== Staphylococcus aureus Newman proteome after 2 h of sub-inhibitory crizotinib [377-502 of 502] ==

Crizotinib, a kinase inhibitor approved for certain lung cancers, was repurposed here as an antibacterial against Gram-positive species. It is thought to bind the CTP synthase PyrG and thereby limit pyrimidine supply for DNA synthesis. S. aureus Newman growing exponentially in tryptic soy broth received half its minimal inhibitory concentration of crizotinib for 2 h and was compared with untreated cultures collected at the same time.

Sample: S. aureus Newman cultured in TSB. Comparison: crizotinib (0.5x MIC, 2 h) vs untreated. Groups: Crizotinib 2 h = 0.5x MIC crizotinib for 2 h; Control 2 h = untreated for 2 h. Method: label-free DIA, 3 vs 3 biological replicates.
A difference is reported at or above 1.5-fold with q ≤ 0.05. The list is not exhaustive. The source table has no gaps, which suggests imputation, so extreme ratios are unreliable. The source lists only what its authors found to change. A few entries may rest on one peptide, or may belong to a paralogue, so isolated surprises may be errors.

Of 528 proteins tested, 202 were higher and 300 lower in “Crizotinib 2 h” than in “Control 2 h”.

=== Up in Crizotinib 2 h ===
katA, Catalase — 1.6-fold
NWMN_0530, Uncharacterized protein — 1.6-fold
mecA, Adapter protein MecA — 1.6-fold
NWMN_0984, Uncharacterized protein — 1.6-fold
clpB, Chaperone protein ClpB — 1.5-fold
rsfS, Ribosomal silencing factor RsfS — 1.5-fold
pckA, Phosphoenolpyruvate carboxykinase (ATP) — 1.5-fold
NWMN_1872, 65 kDa membrane protein — 1.5-fold
pbpA, Penicillin-binding protein 1 — 1.5-fold
holA, DNA polymerase III subunit delta — 1.5-fold
NWMN_2541, Mannose-6-phosphate isomerase — 1.5-fold
ribH, 6,7-dimethyl-8-ribityllumazine synthase — 1.5-fold
NWMN_2467, O-acetyltransferase OatA — 1.5-fold
ffh, Signal recognition particle protein — 1.5-fold

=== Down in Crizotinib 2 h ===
argR, Arginine repressor — 1.9-fold
NWMN_0878, RNA pseudouridylate synthase — 1.9-fold
NWMN_2285, Uncharacterized protein — 1.9-fold
NWMN_1339, Uncharacterized protein — 1.9-fold
NWMN_1420, Uncharacterized protein — 1.9-fold
NWMN_1643, D-alanine aminotransferase — 1.9-fold
pheT, Phenylalanine--tRNA ligase beta subunit — 1.9-fold
walR, Transcriptional regulatory protein WalR — 1.9-fold
hlgC, Gamma-hemolysin component C — 1.9-fold
NWMN_0993, Uncharacterized protein — 1.9-fold
NWMN_1323, Uncharacterized protein — 1.8-fold
NWMN_1188, Peptidase M16 family protein — 1.8-fold
NWMN_2181, Acetyltransferase, GNAT family protein — 1.8-fold
deoC, Deoxyribose-phosphate aldolase — 1.8-fold
atpA, ATP synthase subunit alpha — 1.8-fold
hemC, Porphobilinogen deaminase — 1.8-fold
NWMN_0632, Uncharacterized protein — 1.8-fold
purH, Bifunctional purine biosynthesis protein PurH — 1.8-fold
NWMN_2075, Uncharacterized protein — 1.8-fold
xpt, Xanthine phosphoribosyltransferase — 1.8-fold
alaS, Alanine--tRNA ligase — 1.8-fold
NWMN_0155, NADH-dependent dehydrogenase — 1.8-fold
NWMN_0521, Hydrolase, haloacid dehalogenase-like protein — 1.8-fold
NWMN_2388, Phosphoglucomutase — 1.8-fold
NWMN_1237, Uncharacterized protein — 1.8-fold
NWMN_1419, Uncharacterized protein — 1.8-fold
NWMN_1858, Aldehyde dehydrogenase — 1.8-fold
mobA, Probable molybdenum cofactor guanylyltransferase — 1.8-fold
NWMN_0860, Uncharacterized protein — 1.8-fold
dapA, 4-hydroxy-tetrahydrodipicolinate synthase — 1.8-fold
NWMN_1907, Endodeoxyribonuclease RusA — 1.8-fold
gapA, Glyceraldehyde-3-phosphate dehydrogenase — 1.8-fold
NWMN_0236, Uncharacterized protein — 1.8-fold
tpiA, Triosephosphate isomerase — 1.8-fold
NWMN_0994, Phage cI-like repressor — 1.8-fold
araB, Ribulokinase — 1.7-fold
NWMN_2460, Aminotransferase — 1.7-fold
cysE, Serine acetyltransferase — 1.7-fold
NWMN_0733, Nucleotide-binding protein NWMN_0733 — 1.7-fold
tadA, tRNA-specific adenosine deaminase — 1.7-fold
atpD, ATP synthase subunit beta — 1.7-fold
aldB, Alpha-acetolactate decarboxylase — 1.7-fold
NWMN_0160, histidine kinase — 1.7-fold
metS, Methionine--tRNA ligase — 1.7-fold
relA, GTP pyrophosphokinase — 1.7-fold
rpmE2, Large ribosomal subunit protein bL31B — 1.7-fold
lacR, Lactose phosphotransferase system repressor — 1.7-fold
coaD, Phosphopantetheine adenylyltransferase — 1.7-fold
NWMN_2348, Uncharacterized protein — 1.7-fold
isdA, Iron-regulated surface determinant protein A — 1.7-fold
rsbU, Sigma factor sigB regulation protein — 1.7-fold
NWMN_0870, Oligopeptidase F — 1.7-fold
eno, Enolase — 1.7-fold
metK, S-adenosylmethionine synthase — 1.7-fold
NWMN_2559, peptide-methionine (S)-S-oxide reductase — 1.6-fold
NWMN_2210, formate dehydrogenase — 1.6-fold
rho, Transcription termination factor Rho — 1.6-fold
NWMN_2002, Uncharacterized protein — 1.6-fold
NWMN_2303, Formate/nitrite transporter family protein — 1.6-fold
NWMN_0451, Methyltransferase small domain-containing protein — 1.6-fold
NWMN_1678, Oxidoreductase — 1.6-fold
NWMN_2434, Uncharacterized protein — 1.6-fold
hrtB, Putative hemin transport system permease protein HrtB — 1.6-fold
NWMN_0071, Diacetyl reductase [(S)-acetoin forming] — 1.6-fold
ppaC, Probable manganese-dependent inorganic pyrophosphatase — 1.6-fold
coaBC, Coenzyme A biosynthesis bifunctional protein CoaBC — 1.6-fold
sbnH, Diaminopimelate decarboxylase — 1.6-fold
asd, Aspartate-semialdehyde dehydrogenase — 1.6-fold
hsdR, Type I restriction enzyme endonuclease subunit — 1.6-fold
birA, Bifunctional ligase/repressor BirA — 1.6-fold
moeA, Molybdopterin molybdenumtransferase — 1.6-fold
nagB, Glucosamine-6-phosphate deaminase — 1.6-fold
NWMN_0676, Uncharacterized protein — 1.6-fold
NWMN_1381, Uncharacterized protein — 1.6-fold
ftsA, Cell division protein FtsA — 1.6-fold
purD, Phosphoribosylamine--glycine ligase — 1.6-fold
NWMN_1243, Haloacid dehalogenase-like hydrolase — 1.6-fold
panC, Pantothenate synthetase — 1.6-fold
leuD, 3-isopropylmalate dehydratase small subunit — 1.6-fold
NWMN_2606, Uncharacterized protein — 1.6-fold
hemH, Coproporphyrin III ferrochelatase — 1.6-fold
NWMN_1370, MazG nucleotide pyrophosphohydrolase — 1.6-fold
NWMN_2206, Monooxygenase family protein — 1.6-fold
saeS, Histidine protein kinase SaeS — 1.6-fold
copA, Copper-exporting P-type ATPase — 1.6-fold
NWMN_0705, Ferrichrome ABC transporter lipoprotein — 1.6-fold
NWMN_1655, HTH-type transcriptional regulator rot — 1.6-fold
sbcD, Nuclease SbcCD subunit D — 1.6-fold
lytS, histidine kinase — 1.6-fold
pyrP, Uracil permease — 1.6-fold
NWMN_2199, Secretory antigen SsaA — 1.6-fold
hemL1, Glutamate-1-semialdehyde 2,1-aminomutase 1 — 1.6-fold
hsdS, Type I restriction modification system, site specificity determination subunit — 1.6-fold
NWMN_1230, Cardiolipin synthase — 1.5-fold
NWMN_0775, Uncharacterized protein — 1.5-fold
dra, Deoxyribose-phosphate aldolase — 1.5-fold
panB, 3-methyl-2-oxobutanoate hydroxymethyltransferase — 1.5-fold
NWMN_0030, tRNA-dihydrouridine synthase — 1.5-fold
leuS, Leucine--tRNA ligase — 1.5-fold
fnbA, Fibronectin-binding protein A — 1.5-fold
NWMN_1922, Phage exonuclease — 1.5-fold
NWMN_0677, Uncharacterized protein — 1.5-fold
NWMN_0717, Uncharacterized protein — 1.5-fold
NWMN_2511, HTH-type transcriptional regulator — 1.5-fold
accB, Biotin carboxyl carrier protein of acetyl-CoA carboxylase — 1.5-fold
menG, Demethylmenaquinone methyltransferase — 1.5-fold
hssR, Heme response regulator HssR — 1.5-fold
thiD, pyridoxal kinase — 1.5-fold
floA, Flotillin-like protein FloA — 1.5-fold
pta, Phosphate acetyltransferase — 1.5-fold
atpG, ATP synthase gamma chain — 1.5-fold
glmS, Glutamine--fructose-6-phosphate aminotransferase [isomerizing] — 1.5-fold